SAFB-like transcription modulator (SLTM) in Homo sapiens [Q9NWH9] (entries 1 to 290 of 872)

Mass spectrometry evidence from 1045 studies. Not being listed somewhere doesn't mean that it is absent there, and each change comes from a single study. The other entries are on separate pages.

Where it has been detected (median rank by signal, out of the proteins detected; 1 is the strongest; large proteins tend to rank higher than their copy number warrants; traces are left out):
CD8+ CAR-T cells | rank 230 of 6400 (1 study)
embryoid bodies | rank 300 of 7200 (1 study)
HFFF2 cells (Homo sapiens with Human betaherpesvirus 5) | rank 360 of 6800 (1 study)
acute myeloid leukemia cells | rank 300 of 4300 (1 study)
NBL-S cells | rank 290 of 3900 (1 study)
iPSC-derived neural cells | rank 470 of 8300 (1 study)
testis | rank 400 of 5700 (1 study)
KM12L4a cells | rank 420 of 5600 (1 study)
iPSC-derived retinal pigment epithelium | rank 510 of 7600 (1 study)
BT-20 cells | rank 540 of 8100 (1 study)
iPSC-derived neuronal cells | rank 530 of 7600 (1 study)
ERα-CALUX cells | rank 430 of 4700 (1 study)
neurons | rank 480 of 5800 (1 study)
MCF7 and T47D cells | rank 550 of 7400 (1 study)
LM2 cells | rank 560 of 7400 (1 study)
embryonic stem cells | rank 560 of 7100 (6 studies, 240 to 2800)
NCI-H929 cells | rank 620 of 8500 (1 study)
urothelial cells (Homo sapiens with BK polyomavirus) | rank 640 of 7500 (1 study)
urothelial cells | rank 650 of 7500 (1 study)
fibroblasts (Homo sapiens with Human betaherpesvirus 5) | rank 620 of 6900 (1 study)
NLF cells | rank 460 of 3600 (1 study)
KBM-7 cells | rank 680 of 7500 (1 study)
JJN-3 cells | rank 730 of 8400 (1 study)
double-positive cells | rank 610 of 5800 (1 study)
proximal tubular epithelial cells | rank 640 of 6400 (1 study)
PEO1 cells | rank 640 of 6300 (1 study)
pancreatic neuroendocrine neoplasm | rank 690 of 7000 (1 study)
alveoli | rank 310 of 1400 (1 study)
RC-K8 cells | rank 750 of 7800 (1 study)
renal proximal tubular epithelial cells | rank 740 of 7500 (1 study)
renal proximal tubular epithelial cells (Homo sapiens with BK polyomavirus) | rank 760 of 7500 (1 study)
spleen | rank 510 of 3200 (1 study)
CD34+ hematopoietic stem/progenitor cells | rank 740 of 7000 (1 study)
HaCaT cells (Homo sapiens with Human alphaherpesvirus 1) | rank 680 of 5800 (1 study)
luminal progenitor cells | rank 700 of 5800 (1 study)
tumor | rank 740 of 6200 (1 study)
SNU-C5 cells (Homo sapiens with Escherichia coli) | rank 920 of 9100 (1 study)
RS4;11 cells | rank 740 of 5800 (1 study)
fibroblasts (Homo sapiens with Murine respirovirus) | rank 840 of 7300 (1 study)
D283 Med cells | rank 960 of 9600 (1 study)
telencephalic organoids | rank 760 of 5900 (1 study)
T-ALL cells | rank 700 of 4800 (2 studies, 580 to 820)
stem cell-derived cerebral organoids | rank 760 of 5600 (1 study)
HFFF-TERT fibroblasts (Homo sapiens with Human betaherpesvirus 5) | rank 860 of 7000 (2 studies, 420 to 1300)
293T cells (Homo sapiens with Severe acute respiratory syndrome coronavirus 2) | rank 900 of 7600 (1 study)
LS180 cells | rank 1100 of 11000 (1 study)
mesenchymal stem cells | rank 860 of 6900 (2 studies, 400 to 1300)
NALM-6 cells | rank 940 of 8100 (1 study)
TIG-3 cells | rank 850 of 6700 (1 study)
LNCaP AI cells | rank 860 of 6700 (1 study)
SNU-C5 cells | rank 940 of 8000 (1 study)
293T cells | rank 920 of 7600 (1 study)
HLE-B3 cells | rank 720 of 4600 (1 study)
1BR3-hTERT cells | rank 930 of 7400 (1 study)
cultured breast cell line | rank 910 of 6900 (1 study)
OV231 cells | rank 930 of 7200 (1 study)
N/TERT-1 keratinocytes | rank 910 of 6900 (1 study)
CHME3 cells | rank 680 of 3800 (1 study)
HMy2.C1R cells | rank 970 of 7700 (1 study)
mammary xenograft tumor (Homo sapiens with Mus musculus) | rank 1000 of 8100 (1 study)
MDA-MB-435 cells | rank 510 of 2000 (1 study)
K029A cells | rank 920 of 6600 (1 study)
OCI-Ly1 cells | rank 1000 of 7900 (1 study)
MEL202 R625G-DEG cells | rank 1000 of 7900 (1 study)
MOLT-4 cells | rank 860 of 5600 (2 studies, 680 to 1000)
MD55A3 cells | rank 1000 of 7700 (1 study)
A549 cells (Homo sapiens with Human adenovirus C serotype 5) | rank 880 of 5600 (1 study)
naive pluripotent stem cells | rank 780 of 4300 (1 study)
HFFF2 cells | rank 970 of 6700 (1 study)
Huh7 cells (Homo sapiens with Severe acute respiratory syndrome coronavirus 2) | rank 910 of 5900 (2 studies, 890 to 940)
MDA-MB-231-LM2 cells | rank 900 of 5600 (1 study)
articular chondrocytes | rank 1000 of 7200 (1 study)
tonsil | rank 860 of 5000 (1 study)
RPMI-8226 cells | rank 850 of 4900 (3 studies, 700 to 1800)
KCNR cells | rank 1100 of 8700 (1 study)
kidney tubular epithelial cells | rank 1200 of 9200 (1 study)
TT cells | rank 1100 of 8100 (1 study)
SEM cells | rank 1100 of 8100 (1 study)
gastric cancer cell lines | rank 1100 of 7500 (1 study)
PL-21 cells | rank 960 of 5700 (1 study)
neural progenitor cells | rank 1100 of 7300 (3 studies, 660 to 1700)
EBC-1 cells | rank 1100 of 7100 (1 study)
fibroblasts (Homo sapiens with human cytomegalovirus) | rank 1000 of 6600 (1 study)
MM6 cells | rank 990 of 5900 (1 study)
kidney organoids | rank 830 of 4200 (1 study)
H9 embryonic stem cells | rank 870 of 4600 (1 study)
Ishikawa cells | rank 1100 of 6800 (1 study)
iPSC-derived cardioids | rank 880 of 4600 (1 study)
Mast97 cells | rank 1200 of 8700 (1 study)
SET-2 cells | rank 1000 of 5900 (1 study)
U1 cells (Homo sapiens with Human immunodeficiency virus 1) | rank 1100 of 6400 (1 study)
NT2 cells | rank 1000 of 6100 (2 studies, 860 to 1200)
cancer cell lines | rank 1100 of 6900 (2 studies, 630 to 1600)
valve interstitial cells | rank 1200 of 7600 (1 study)
pluripotent stem cell-derived neurons | rank 860 of 4100 (1 study)
NB1 cells | rank 1200 of 8300 (2 studies, 620 to 1900)
MAST109 cells | rank 1300 of 8700 (1 study)
CD4+ T cells | rank 980 of 5200 (4 studies, 680 to 2600)
peripheral blood mononuclear cells | rank 1000 of 5900 (5 studies, 470 to 2500)
T2 cells | rank 930 of 4700 (1 study)
KG-1a cells | rank 1100 of 6000 (1 study)
breast | rank 1000 of 5900 (1 study)
DAOY cells | rank 1100 of 7000 (1 study)
cultured cancer cells | rank 1300 of 8300 (1 study)
SKM-1 cells | rank 1100 of 6000 (1 study)
SK-BR-3 cells | rank 1000 of 5600 (3 studies, 760 to 1200)
PSN1 cells | rank 1300 of 8900 (1 study)
Burkitt lymphoma tumor | rank 960 of 4900 (1 study)
A549 cells (Homo sapiens with Simian adenovirus Y25 with Severe acute respiratory syndrome coronavirus 2) | rank 1100 of 6400 (1 study)
pericytes | rank 1100 of 6500 (1 study)
intestine | rank 710 of 2600 (1 study)
HEL92.1.7 cells | rank 1100 of 5800 (1 study)
Mono-Mac-6 cells | rank 1100 of 6000 (1 study)
pericytes (Homo sapiens with Severe acute respiratory syndrome coronavirus 2) | rank 1100 of 6500 (1 study)
EOL-1 cells | rank 1100 of 5900 (1 study)
ML-2 cells | rank 1100 of 5800 (1 study)
SIG-M5 cells | rank 1100 of 5800 (1 study)
GP2d cells | rank 1100 of 6200 (1 study)
OVCAR-3 cells | rank 1300 of 8700 (2 studies, 1000 to 1600)
SD-1 cells | rank 1100 of 5700 (1 study)
SUM159PT cells | rank 1100 of 5600 (5 studies, 740 to 3100)
KYSE-270 cells | rank 1300 of 8300 (1 study)
U937 cells | rank 1100 of 5400 (6 studies, 750 to 1700)
BT-549 cells | rank 1200 of 7000 (3 studies, 920 to 2100)
ovarian clear cell carcinoma cells | rank 1200 of 6100 (1 study)
iPSC-derived cardiac cells | rank 1200 of 6800 (1 study)
Huh7 cells (Homo sapiens with MERS coronavirus) | rank 1200 of 6900 (1 study)
small airway | rank 770 of 2600 (1 study)
TEX cells | rank 1200 of 6800 (1 study)
Huh7 cells (Homo sapiens with SARS coronavirus) | rank 1200 of 6500 (1 study)
RMG-1 cells | rank 770 of 2500 (1 study)
Hep3B2.1-7 cells | rank 1200 of 6600 (1 study)
OCI cells | rank 820 of 2900 (1 study)
trophectoderm-like cells | rank 1400 of 8600 (1 study)
A549 cells (Homo sapiens with Influenza A virus) | rank 1300 of 7100 (4 studies, 370 to 2200)
pericytes (Homo sapiens with Human immunodeficiency virus 1 with Severe acute respiratory syndrome coronavirus 2) | rank 1300 of 6500 (1 study)
induced pluripotent stem cells | rank 1300 of 7300 (18 studies, middle half 1100 to 2100)
SU.86.86 cells | rank 1400 of 7900 (1 study)
SK-N-BE(2) cells (Homo sapiens with Human alphaherpesvirus 3) | rank 1200 of 5600 (1 study)
skin tumor | rank 1300 of 6500 (1 study)
KMS-34 cells | rank 1100 of 4700 (1 study)
PLB-985 cells | rank 1200 of 5900 (1 study)
HCCLM3 cells | rank 1200 of 5800 (1 study)
A549-hACE2 cells (Homo sapiens with Severe acute respiratory syndrome coronavirus 2) | rank 1300 of 6700 (1 study)
OCI-AML2 cells | rank 1100 of 5200 (2 studies, 1100 to 1200)
bone marrow plasma cells | rank 1100 of 4900 (2 studies, 770 to 1500)
HaCaT cells | rank 1100 of 4900 (6 studies, 650 to 1700)
SW480 and SW620 cells | rank 970 of 3700 (1 study)
skin-derived mast cells | rank 1000 of 4100 (1 study)
KG-1 cells | rank 1300 of 6000 (1 study)
OE33 cells | rank 1100 of 4600 (2 studies, 940 to 1300)
UT-7 cells | rank 1200 of 5900 (1 study)
A549-hACE2 cells | rank 1300 of 6700 (1 study)
SF188 cells | rank 850 of 2800 (1 study)
astrocytes (Homo sapiens with Human immunodeficiency virus 1 with Severe acute respiratory syndrome coronavirus 2) | rank 1200 of 5600 (1 study)
ME-1 cells | rank 1200 of 5800 (1 study)
foreskin fibroblasts | rank 1200 of 4900 (2 studies, 940 to 1400)
SH-SY5Y cells | rank 1400 of 7500 (13 studies, middle half 930 to 1600)
SCC13 cells | rank 1100 of 4400 (1 study)
giant cell tumor of bone cells | rank 1400 of 7000 (1 study)
thymus | rank 920 of 3100 (1 study)
RKO cells | rank 1300 of 5600 (8 studies, middle half 990 to 1900)
urothelial tumoroids | rank 1000 of 3800 (1 study)
SNU-423 cells | rank 1400 of 6600 (1 study)
lung microvascular endothelial cells | rank 1100 of 4600 (1 study)
Merkel cell carcinoma xenograft tumor (Homo sapiens with Mus musculus) | rank 1800 of 11000 (1 study)
HSMM-C3 cells | rank 1100 of 4100 (1 study)
colorectal cancer organoids | rank 1400 of 6200 (3 studies, 860 to 1800)
bronchial epithelial cells (Homo sapiens with Severe acute respiratory syndrome coronavirus 2) | rank 1300 of 5400 (1 study)
prostate tumor orthograft (Homo sapiens with Mus musculus) | rank 950 of 3000 (1 study)
HPAC cells | rank 1400 of 6100 (1 study)
cervical squamous cell carcinoma cells | rank 1400 of 6300 (1 study)
SK-N-SH cells (Homo sapiens with Severe acute respiratory syndrome coronavirus 2) | rank 1200 of 4600 (1 study)
OMM2.3 cells | rank 1000 of 3300 (1 study)
Hs 578T cells | rank 1300 of 5600 (2 studies, 870 to 1800)
OCI-AML5 cells | rank 1400 of 5900 (1 study)
naive T cells | rank 1300 of 5400 (1 study)
osteosarcoma cells | rank 1500 of 7100 (1 study)
Huh7 cells | rank 1500 of 7300 (10 studies, middle half 1300 to 2500)
A549 cells | rank 1400 of 6300 (28 studies, middle half 850 to 2100)
Flp-In T-REx 293 cells | rank 1600 of 8300 (1 study)
THP-1 cells | rank 1300 of 4800 (17 studies, middle half 1000 to 2200)
astrocytes (Homo sapiens with Severe acute respiratory syndrome coronavirus 2) | rank 1300 of 5600 (1 study)
NB4 cells | rank 1300 of 4900 (2 studies, 1100 to 1400)
MDA-MB-468 cells | rank 1400 of 6200 (4 studies, 650 to 1900)
A375 cells | rank 1400 of 6000 (12 studies, middle half 1300 to 1800)
bronchial epithelial cells (Homo sapiens with Severe acute respiratory syndrome-related coronavirus) | rank 1300 of 5400 (1 study)
liver sinusoidal endothelial cells | rank 1500 of 6800 (1 study)
HT-29 cells | rank 1500 of 7100 (6 studies, 270 to 2000)
CD4+CCR6+ T cells | rank 1300 of 5000 (1 study)
1321N1 cells | rank 1900 of 11000 (1 study)
urothelial tumor cells | rank 1100 of 3700 (1 study)
hESC-derived organoids | rank 1600 of 7200 (1 study)
cortical plate | rank 940 of 2600 (1 study)
memory T cells | rank 1400 of 5500 (1 study)
WM239A cells | rank 1600 of 7200 (1 study)
A431 cells | rank 1700 of 8000 (2 studies, 1600 to 1700)
Calu-3 cells | rank 1600 of 7400 (2 studies, 770 to 2500)
OVCAR-8 cells | rank 1500 of 6000 (3 studies, 1400 to 2300)
SK-MEL-147 cells | rank 1700 of 8000 (1 study)
SK-MEL-28 cells | rank 1600 of 7000 (2 studies, 1500 to 1600)
BE(2)-C cells | rank 1400 of 5400 (2 studies, 1000 to 1800)
OCI-AML3 cells | rank 1300 of 4300 (3 studies, 1100 to 2600)
RCC4 cells | rank 1500 of 6300 (1 study)
SKOV3-IP1 cells | rank 1500 of 6300 (1 study)
astrocytes | rank 1400 of 5600 (1 study)
HMC3 cells | rank 1700 of 8100 (2 studies, 1400 to 2100)
LS1034 cells | rank 1700 of 7900 (1 study)
PNT1A cells | rank 1400 of 5300 (1 study)
A-498 cells | rank 1400 of 5300 (2 studies, 880 to 1900)
THP-1 cells (Homo sapiens with Semliki Forest virus) | rank 1400 of 4900 (1 study)
MIA PaCa-2 cells | rank 1500 of 5600 (10 studies, middle half 1300 to 1600)
U-87 MG cells | rank 1400 of 5200 (4 studies, 920 to 2400)
SK-MEL-239 cells | rank 1300 of 4700 (1 study)
MV4-11 cells | rank 1600 of 6300 (6 studies, 950 to 2400)
KM12 cells | rank 1400 of 5500 (2 studies, 460 to 2400)
UM-UC-3 cells | rank 1400 of 5200 (1 study)
NCM460 cells | rank 720 of 1300 (1 study)
T47D cells | rank 1500 of 5700 (4 studies, 860 to 2900)
MEG-01 cells | rank 1700 of 7300 (2 studies, 1600 to 1700)
LP-1 cells | rank 1800 of 8100 (1 study)
HCT116 cells | rank 1500 of 5400 (31 studies, middle half 1200 to 1600)
iPSC-derived myoblasts | rank 1500 of 5700 (1 study)
iPSC-derived astrocytes (Homo sapiens with JC polyomavirus) | rank 1700 of 7600 (1 study)
HFFF-TERT fibroblasts | rank 1700 of 6900 (2 studies, 900 to 2400)
Jurkat cells | rank 1500 of 5900 (18 studies, middle half 980 to 2300)
medulloblastoma tumor | rank 1800 of 8300 (1 study)
A549 cells (Homo sapiens with Influenza B virus) | rank 1500 of 5300 (1 study)
NCI-H1568 cells | rank 1700 of 7200 (1 study)
BT-474 cells | rank 1500 of 5800 (4 studies, 580 to 2100)
HK-2 cells (Homo sapiens with Severe acute respiratory syndrome coronavirus 2) | rank 1300 of 4300 (1 study)
K562 cells | rank 1600 of 6200 (20 studies, middle half 1200 to 2100)
Caco-2 cells | rank 1500 of 5200 (5 studies, 270 to 2100)
neuroblastoma cells | rank 1200 of 3800 (1 study)
OKF6/TERT1 cells | rank 1300 of 4100 (1 study)
QH cells | rank 1200 of 3500 (1 study)
HAP1 cells | rank 1700 of 7000 (12 studies, middle half 800 to 2000)
Calu-3 cells (Homo sapiens with Severe acute respiratory syndrome coronavirus 2) | rank 1800 of 7400 (4 studies, 930 to 2800)
prostate cancer cells | rank 1900 of 8400 (2 studies, 1600 to 2100)
Kasumi-1 cells | rank 1400 of 4500 (3 studies, 1300 to 1400)
induced regulatory T cells | rank 1200 of 3500 (1 study)
SK-OV-3 cells | rank 1400 of 4800 (3 studies, 1100 to 3200)
VCaP cells | rank 1700 of 7100 (1 study)
OV81.2 cells | rank 1800 of 7200 (1 study)
22Rv1 cells | rank 1500 of 5600 (6 studies, 950 to 4400)
esophagus | rank 1400 of 4600 (4 studies, 1200 to 2100)
Ramos cells | rank 1400 of 4500 (5 studies, 900 to 3900)
AsPC-1 cells | rank 1500 of 5300 (2 studies, 1200 to 1800)
patient-derived tumoroids | rank 1700 of 6600 (1 study)
COR-L24 cells | rank 1900 of 8500 (1 study)
A549 cells (Homo sapiens with Severe acute respiratory syndrome coronavirus 2) | rank 1300 of 4100 (4 studies, 700 to 1600)
honeycomb cyst airway | rank 1200 of 3500 (1 study)
A549-ACE2 cells (Homo sapiens with Severe acute respiratory syndrome coronavirus 2) | rank 1600 of 5700 (3 studies, 420 to 1700)
DU145 cells | rank 1700 of 6200 (2 studies, 900 to 2400)
iPSC-derived cardiomyocytes | rank 1600 of 6000 (5 studies, 1200 to 3600)
T24 cells | rank 1900 of 7700 (2 studies, 1700 to 2000)
AC16 cells (Homo sapiens with Severe acute respiratory syndrome coronavirus 2) | rank 1400 of 4400 (1 study)
HCC38 cells | rank 660 of 960 (1 study)
tumor pericytes | rank 1600 of 5600 (1 study)
brainstem organoids | rank 1200 of 3000 (1 study)
epithelium overlying fibroblastic foci | rank 1100 of 2500 (1 study)
bone marrow stromal stem cells | rank 1300 of 3700 (1 study)
activated CD4+ T cells | rank 1300 of 3400 (1 study)
SUP-T1 cells | rank 1200 of 3100 (1 study)
HPAF-II cells | rank 1500 of 4900 (1 study)
HFFF-TERT fibroblasts (Homo sapiens with Vaccinia virus) | rank 1800 of 6900 (2 studies, 990 to 2600)
imBMEP-A cells | rank 1300 of 3500 (1 study)
ventricular zone | rank 1100 of 2600 (1 study)
peripheral blood leukemia cells | rank 1600 of 5600 (3 studies, 1600 to 1700)
lentoid bodies | rank 2000 of 8700 (1 study)
iPSC-derived neurons | rank 1800 of 6800 (6 studies, 930 to 3300)
BLM cells | rank 1900 of 7700 (1 study)
VL-17A cells | rank 1700 of 6100 (1 study)
nasal epithelium ALI culture (Homo sapiens with Severe acute respiratory syndrome coronavirus 2) | rank 1400 of 4300 (1 study)
low-grade serous ovarian carcinoma cell lines | rank 1600 of 5500 (1 study)
OPM-2 cells | rank 2000 of 8100 (1 study)
nasal epithelium ALI culture | rank 1400 of 4300 (1 study)
HEK293T cells | rank 1700 of 5800 (35 studies, middle half 1400 to 2500)
ARPE-19 cells | rank 1800 of 6600 (2 studies, 830 to 2800)
DKFZ-BT40 cells | rank 1700 of 5600 (1 study)
HPNE cells | rank 1600 of 4900 (1 study)
induced neurons | rank 1800 of 6700 (4 studies, 1100 to 4400)
choroid plexus organoids | rank 1800 of 6300 (1 study)
RH36 cells | rank 1500 of 4300 (1 study)
AMO-1 cells | rank 1400 of 3900 (2 studies, 600 to 2200)
stem cell-derived islets | rank 1500 of 4700 (1 study)
MCF-7 cells | rank 1700 of 5600 (24 studies, middle half 1300 to 2200)
liver spheroids | rank 1700 of 5900 (1 study)
HUVEC-CS cells | rank 1700 of 5900 (1 study)
Capan-2 cells | rank 1600 of 4900 (1 study)